Title: hutH, Histidine ammonia-lyase in Pseudomonas putida

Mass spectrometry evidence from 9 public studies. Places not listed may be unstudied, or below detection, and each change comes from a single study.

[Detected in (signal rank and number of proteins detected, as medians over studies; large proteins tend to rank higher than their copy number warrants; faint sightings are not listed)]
- cultured cells | no. 1200 of 2200 (8 studies, middle half 760 to 1400)

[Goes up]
- p-coumarate added to D-alanine and L-malate vs D-alanine and L-malate alone — engineered Pseudomonas putida KT2440 strain grown in M9 minimal medium — 2.7× (n=3)
- acetate vs glucose as sole carbon source — rhamnolipid-producing Pseudomonas putida JAG1 (KT2440 derivative) cells grown in M9 mineral medium — 1.7× (n=5)

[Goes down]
- isoprenol vs no isoprenol — Pseudomonas putida KT2440 strain HGL0638 cultured in M9 glucose medium — 2.2× (n=3)